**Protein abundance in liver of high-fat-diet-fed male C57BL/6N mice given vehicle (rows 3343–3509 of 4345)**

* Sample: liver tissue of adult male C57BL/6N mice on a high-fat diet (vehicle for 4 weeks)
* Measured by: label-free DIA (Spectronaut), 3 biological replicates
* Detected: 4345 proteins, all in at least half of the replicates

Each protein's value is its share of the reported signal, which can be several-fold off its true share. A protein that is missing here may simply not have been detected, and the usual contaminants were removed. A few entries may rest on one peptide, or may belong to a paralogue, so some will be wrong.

3343. Stmn1 (Stathmin) [P54227] [9.5 ppm]
3344. Nub1 (NEDD8 ultimate buster 1) [P54729] [9.4 ppm]
3345. Engase (Cytosolic endo-beta-N-acetylglucosaminidase) [Q8BX80] [9.4 ppm]
3346. Fam114a2 (Protein FAM114A2) [Q8VE88] [9.4 ppm]
3347. Coq4 (Ubiquinone biosynthesis protein COQ4 homolog, mitochondrial) [Q8BGB8] [9.4 ppm, seen in 2 of 3]
3348. Tcf25 (Ribosome quality control complex subunit TCF25) [Q8R3L2] [9.3 ppm]
3349. Snx27 (Sorting nexin-27) [Q3UHD6] [9.3 ppm]
3350. Tax1bp3 (Tax1-binding protein 3) [Q9DBG9] [9.3 ppm]
3351. Tmx4 (Thioredoxin-related transmembrane protein 4) [Q8C0L0] [9.3 ppm]
3352. Camk1 (Calcium/calmodulin-dependent protein kinase type 1) [Q91YS8] [9.3 ppm]
3353. Slc10a5 (Sodium/bile acid cotransporter 5) [Q5PT54] [9.3 ppm]
3354. Slc35b2 (Adenosine 3'-phospho 5'-phosphosulfate transporter 1) [Q91ZN5] [9.3 ppm]
3355. Tns3 (Tensin-3) [Q5SSZ5] [9.2 ppm]
3356. Arhgef1 (Rho guanine nucleotide exchange factor 1) [Q61210] [9.2 ppm]
3357. Tbcc (Tubulin-specific chaperone C) [A0A0R4J0M1] [9.2 ppm]
3358. Aamdc (Mth938 domain-containing protein) [Q8R0P4] [9.2 ppm]
3359. Tmem165 (Putative divalent cation/proton antiporter TMEM165) [P52875] [9.2 ppm]
3360. Srsf9 (Serine/arginine-rich splicing factor 9) [Q9D0B0] [9.2 ppm]
3361. Nudt14 (Uridine diphosphate glucose pyrophosphatase NUDT14) [Q9D142] [9.2 ppm]
3362. Xpot (Exportin-T) [Q9CRT8] [9.2 ppm]
3363. Gtpbp4 (GTP-binding protein 4) [Q99ME9] [9.2 ppm]
3364. Psmd10 (26S proteasome non-ATPase regulatory subunit 10) [Q9Z2X2] [9.2 ppm]
3365. Vps45 (Vacuolar protein sorting-associated protein 45) [P97390] [9.2 ppm]
3366. Gnl1 (Guanine nucleotide-binding protein-like 1) [P36916] [9.2 ppm]
3367. Mrpl1 (Large ribosomal subunit protein uL1m) [Q99N96] [9.2 ppm]
3368. Lrg1 (Leucine-rich HEV glycoprotein) [Q91XL1] [9.2 ppm]
3369. Ptrhd1 (Putative peptidyl-tRNA hydrolase PTRHD1) [D3Z4S3] [9.1 ppm]
3370. Bsdc1 (BSD domain-containing protein 1) [Q80Y55] [9.1 ppm]
3371. Ncbp1 (Nuclear cap-binding protein subunit 1) [Q3UYV9] [9.1 ppm]
3372. Pla2g6 (85/88 kDa calcium-independent phospholipase A2) [P97819] [9.1 ppm]
3373. Fhip2a (FHF complex subunit HOOK interacting protein 2A) [Q8CDM8] [9.1 ppm]
3374. Meak7 (MTOR-associated protein MEAK7) [Q8K0P3] [9.1 ppm]
3375. Nid2 (Nidogen-2) [O88322] [9.1 ppm]
3376. Ldlrap1 (Low density lipoprotein receptor adapter protein 1) [Q8C142] [9.1 ppm]
3377. Abhd4 ((Lyso)-N-acylphosphatidylethanolamine lipase) [Q8VD66] [9.1 ppm]
3378. Tmem115 (Transmembrane protein 115) [Q9WUH1] [9.1 ppm]
3379. Scrib (Protein scribble homolog) [Q80U72] [9.1 ppm]
3380. Mff (Mitochondrial fission factor) [Q6PCP5] [9.1 ppm]
3381. Smc3 (Structural maintenance of chromosomes protein 3) [Q9CW03] [9.1 ppm]
3382. Tppp (Tubulin polymerization-promoting protein) [Q7TQD2] [9.1 ppm]
3383. Dpep1 (Dipeptidase 1) [P31428] [9.1 ppm]
3384. Faf1 (FAS-associated factor 1) [P54731] [9.1 ppm]
3385. Upp2 (Uridine phosphorylase 2) [Q8CGR7] [9.1 ppm]
3386. Qki (KH domain-containing RNA-binding protein QKI) [Q9QYS9] [9.1 ppm]
3387. Srxn1 (Sulfiredoxin-1) [Q9D975] [9.1 ppm]
3388. Kif21a (Kinesin-like protein KIF21A) [Q9QXL2] [9.1 ppm]
3389. Ncoa5 (Nuclear receptor coactivator 5) [Q91W39] [9.1 ppm]
3390. Lipe (Hormone-sensitive lipase) [P54310] [9.1 ppm]
3391. Armt1 (Damage-control phosphatase ARMT1) [A6H630] [9 ppm]
3392. Pnkd (Probable thioesterase PNKD) [Q69ZP3] [9 ppm]
3393. Washc2 (WASH complex subunit 2) [Q6PGL7] [9 ppm]
3394. Tatdn1 (Deoxyribonuclease TATDN1) [Q6P8M1] [9 ppm]
3395. Yipf4 (Protein YIPF4) [Q8C407] [9 ppm]
3396. Fundc2 (FUN14 domain-containing protein 2) [Q9D6K8] [9 ppm]
3397. Mtres1 (Mitochondrial transcription rescue factor 1) [Q9CQF4] [9 ppm]
3398. Snx18 (Sorting nexin-18) [Q91ZR2] [9 ppm]
3399. Ppp6c (Serine/threonine-protein phosphatase 6 catalytic subunit) [Q9CQR6] [9 ppm]
3400. Oxnad1 (Oxidoreductase NAD-binding domain-containing protein 1) [Q8VE38] [9 ppm]
3401. Chmp4b (Charged multivesicular body protein 4b) [Q9D8B3] [9 ppm]
3402. Tnpo3 (Transportin-3) [Q6P2B1] [8.9 ppm]
3403. Epb42 (Protein 4.2) [P49222] [8.9 ppm]
3404. Atg16l1 (Autophagy-related protein 16-1) [Q8C0J2] [8.9 ppm]
3405. Spart (Spartin) [Q8R1X6] [8.9 ppm]
3406. Myadm (Myeloid-associated differentiation marker) [O35682] [8.9 ppm]
3407. Trip4 (Activating signal cointegrator 1) [Q9QXN3] [8.9 ppm]
3408. Lage3 (EKC/KEOPS complex subunit Lage3) [Q9CR70] [8.9 ppm]
3409. Lias (Lipoyl synthase, mitochondrial) [Q99M04] [8.9 ppm]
3410. Sdc4 (Syndecan-4) [O35988] [8.9 ppm]
3411. Llgl2 (LLGL scribble cell polarity complex component 2) [Q3TJ91] [8.9 ppm]
3412. Hip1r (Huntingtin-interacting protein 1-related protein) [Q9JKY5] [8.8 ppm]
3413. Tango2 (Transport and Golgi organization 2 homolog) [P54797] [8.8 ppm]
3414. Naa35 (N-alpha-acetyltransferase 35, NatC auxiliary subunit) [Q6PHQ8] [8.8 ppm]
3415. Wdr11 (WD repeat-containing protein 11) [Q8K1X1] [8.8 ppm]
3416. Commd7 (COMM domain-containing protein 7) [Q8BG94] [8.8 ppm]
3417. Ppp4r3a (Serine/threonine-protein phosphatase 4 regulatory subunit 3A) [Q6P2K6] [8.8 ppm]
3418. U2surp (U2 snRNP-associated SURP motif-containing protein) [Q6NV83] [8.8 ppm]
3419. F10 (Coagulation factor X) [O88947] [8.8 ppm]
3420. Amy1 (Alpha-amylase 1) [P00687] [8.8 ppm]
3421. Kctd12 (BTB/POZ domain-containing protein KCTD12) [Q6WVG3] [8.8 ppm]
3422. Bcas3 (BCAS3 microtubule associated cell migration factor) [Q8CCN5] [8.7 ppm]
3423. Cyp7a1 (Cytochrome P450 7A1) [Q64505] [8.7 ppm]
3424. Fyco1 (FYVE and coiled-coil domain-containing protein 1) [Q8VDC1] [8.7 ppm]
3425. Thumpd3 (tRNA (guanine(6)-N(2))-methyltransferase THUMP3) [P97770] [8.7 ppm]
3426. Gypc (Glycophorin-C) [Q78HU7] [8.7 ppm]
3427. Uba6 (Ubiquitin-like modifier-activating enzyme 6) [Q8C7R4] [8.7 ppm]
3428. Chchd1 (Small ribosomal subunit protein mS37) [Q9CQA6] [8.7 ppm]
3429. Pum1 (Pumilio homolog 1) [Q80U78] [8.7 ppm]
3430. Mlxipl (Carbohydrate-responsive element-binding protein) [Q99MZ3] [8.6 ppm]
3431. Fmo2 (Dimethylaniline monooxygenase [N-oxide-forming] 2) [Q8K2I3] [8.6 ppm]
3432. Fcho2 (F-BAR domain only protein 2) [Q3UQN2] [8.6 ppm]
3433. Dnajc8 (DnaJ homolog subfamily C member 8) [Q6NZB0] [8.6 ppm]
3434. Dctn4 (Dynactin subunit 4) [Q8CBY8] [8.6 ppm]
3435. Pawr (PRKC apoptosis WT1 regulator protein) [Q925B0] [8.6 ppm]
3436. Lyrm2 (LYR motif-containing protein 2) [Q8R033] [8.6 ppm]
3437. Glt1d1 (Glycosyltransferase 1 domain-containing protein 1) [A4FUP9] [8.6 ppm]
3438. Smarca5 (SWI/SNF-related matrix-associated actin-dependent regulator of chromatin subfamily A member 5) [Q91ZW3] [8.6 ppm]
3439. Rusf1 (RUS family member 1) [A0A0R4J0B5] [8.6 ppm]
3440. Pes1 (Pescadillo homolog) [Q9EQ61] [8.6 ppm]
3441. Itgb7 (Integrin beta-7) [P26011] [8.6 ppm]
3442. Sdr39u1 (Epimerase family protein SDR39U1) [Q5M8N4] [8.6 ppm]
3443. Mrpl32 (Large ribosomal subunit protein bL32m) [Q9DCI9] [8.6 ppm]
3444. Arhgef12 (Rho guanine nucleotide exchange factor 12) [Q8R4H2] [8.5 ppm]
3445. Wdfy1 (WD repeat and FYVE domain-containing protein 1) [E9Q4P1] [8.5 ppm]
3446. Herpud1 (Homocysteine-responsive endoplasmic reticulum-resident ubiquitin-like domain member 1 protein) [Q9JJK5] [8.5 ppm]
3447. H2-Ab1 (H-2 class II histocompatibility antigen, A beta chain) [P14483] [8.5 ppm]
3448. Lamb2 (Laminin subunit beta-2) [Q61292] [8.5 ppm]
3449. Ldhb (L-lactate dehydrogenase B chain) [P16125] [8.5 ppm]
3450. Pelp1 (Proline-, glutamic acid- and leucine-rich protein 1) [Q9DBD5] [8.5 ppm]
3451. Hars2 (Histidine--tRNA ligase, mitochondrial) [Q99KK9] [8.5 ppm]
3452. Exoc4 (Exocyst complex component 4) [O35382] [8.5 ppm]
3453. Strn (Striatin) [O55106] [8.5 ppm]
3454. Sdhaf1 (Succinate dehydrogenase assembly factor 1, mitochondrial) [Q3U276] [8.5 ppm]
3455. Ppp2cb (Serine/threonine-protein phosphatase 2A catalytic subunit beta isoform) [P62715] [8.5 ppm]
3456. Lsm2 (U6 snRNA-associated Sm-like protein LSm2) [O35900] [8.5 ppm]
3457. Eif2b4 (Translation initiation factor eIF2B subunit delta) [Q61749] [8.5 ppm]
3458. Hdac6 (Protein deacetylase HDAC6) [Q9Z2V5] [8.5 ppm]
3459. Mob1b/Mob1a (MOB kinase activator 1B) [Q8BPB0] [8.4 ppm]
3460. Slc30a1 (Proton-coupled zinc antiporter SLC30A1) [Q60738] [8.4 ppm]
3461. Ripk1 (Receptor-interacting serine/threonine-protein kinase 1) [Q60855] [8.4 ppm]
3462. Pigk (GPI-anchor transamidase) [Q9CXY9] [8.4 ppm]
3463. Dr1 (Protein Dr1) [Q91WV0] [8.4 ppm]
3464. Adipor2 (Adiponectin receptor protein 2) [Q8BQS5] [8.4 ppm]
3465. Vrk3 (Serine/threonine-protein kinase VRK3) [Q8K3G5] [8.4 ppm]
3466. Mib1 (E3 ubiquitin-protein ligase MIB1) [Q80SY4] [8.4 ppm]
3467. Eif2d (Eukaryotic translation initiation factor 2D) [Q61211] [8.4 ppm]
3468. Esrp2 (Epithelial splicing regulatory protein 2) [Q8K0G8] [8.4 ppm]
3469. Carnmt1 (Carnosine N-methyltransferase) [Q80UY1] [8.4 ppm]
3470. Slc9a6 (Sodium/hydrogen exchanger 6) [A1L3P4] [8.4 ppm]
3471. Gid8 (Glucose-induced degradation protein 8 homolog) [Q9D7M1] [8.4 ppm]
3472. Cln8 (Protein CLN8) [Q9QUK3] [8.3 ppm]
3473. Bin2 (Bridging integrator 2) [D3Z6Q9] [8.3 ppm]
3474. Gpcpd1 (Glycerophosphocholine phosphodiesterase GPCPD1) [Q8C0L9] [8.3 ppm]
3475. Phykpl (5-phosphohydroxy-L-lysine phospho-lyase) [Q8R1K4] [8.3 ppm]
3476. Dtnb (Dystrobrevin beta) [O70585] [8.3 ppm]
3477. Mbd2 (Methyl-CpG-binding domain protein 2) [Q9Z2E1] [8.3 ppm]
3478. Ngp (Neutrophilic granule protein) [O08692] [8.3 ppm]
3479. Lsm12 (Protein LSM12) [Q9D0R8] [8.3 ppm]
3480. Mms19 (MMS19 nucleotide excision repair protein homolog) [Q9D071] [8.3 ppm]
3481. Pttg1ip (Pituitary tumor-transforming gene 1 protein-interacting protein) [Q8R143] [8.3 ppm]
3482. Pip4k2a/Pip4k2b (Phosphatidylinositol 5-phosphate 4-kinase type-2 alpha) [O70172] [8.3 ppm]
3483. Ddx18 (ATP-dependent RNA helicase DDX18) [Q8K363] [8.3 ppm]
3484. Dnajc13 (DnaJ heat shock protein family (Hsp40) member C13) [D4AFX7] [8.3 ppm]
3485. Pithd1 (PITH domain-containing protein 1) [Q8BWR2] [8.2 ppm]
3486. Ccdc6 (Coiled-coil domain-containing protein 6) [D3YZP9] [8.2 ppm]
3487. Impa2 (Inositol monophosphatase 2) [Q91UZ5] [8.2 ppm]
3488. Polr2b (DNA-directed RNA polymerase II subunit RPB2) [Q8CFI7] [8.2 ppm]
3489. Prpf6 (Pre-mRNA-processing factor 6) [Q91YR7] [8.2 ppm]
3490. Rasa1 (Ras GTPase-activating protein 1) [E9PYG6] [8.2 ppm]
3491. Pml (Protein PML) [Q60953] [8.2 ppm]
3492. Dnajc25 (DnaJ homolog subfamily C member 25) [A2ALW5] [8.2 ppm]
3493. Galc (Galactocerebrosidase) [P54818] [8.2 ppm]
3494. Helz2 (3'-5' exoribonuclease HELZ2) [E9QAM5] [8.2 ppm]
3495. Poglut1 (Protein O-glucosyltransferase 1) [Q8BYB9] [8.2 ppm]
3496. Mup19 (Major urinary protein 19) [A9C497] [8.2 ppm, seen in 2 of 3]
3497. Prrc2a (Protein PRRC2A) [Q7TSC1] [8.2 ppm]
3498. Pex13 (Peroxisomal membrane protein PEX13) [Q9D0K1] [8.2 ppm]
3499. Zhx3 (Zinc fingers and homeoboxes protein 3) [Q8C0Q2] [8.1 ppm]
3500. Pet117 (Protein PET117 homolog, mitochondrial) [P0DJF2] [8.1 ppm]
3501. Errfi1 (ERBB receptor feedback inhibitor 1) [Q99JZ7] [8.1 ppm]
3502. Pitpnc1 (Cytoplasmic phosphatidylinositol transfer protein 1) [Q8K4R4] [8.1 ppm]
3503. Adck1 (AarF domain-containing protein kinase 1) [Q9D0L4] [8.1 ppm]
3504. Mfn1 (Mitofusin-1) [Q811U4] [8.1 ppm]
3505. Pip4p1 (Type 1 phosphatidylinositol 4,5-bisphosphate 4-phosphatase) [Q3TWL2] [8.1 ppm]
3506. Bdh2 (Dehydrogenase/reductase SDR family member 6) [Q8JZV9] [8.1 ppm]
3507. Tmed1 (Transmembrane emp24 domain-containing protein 1) [Q3V009] [8.1 ppm]
3508. Zranb2 (Zinc finger Ran-binding domain-containing protein 2) [Q9R020] [8.1 ppm]
3509. Zfyve1 (Zinc finger FYVE domain-containing protein 1) [Q810J8] [8.1 ppm]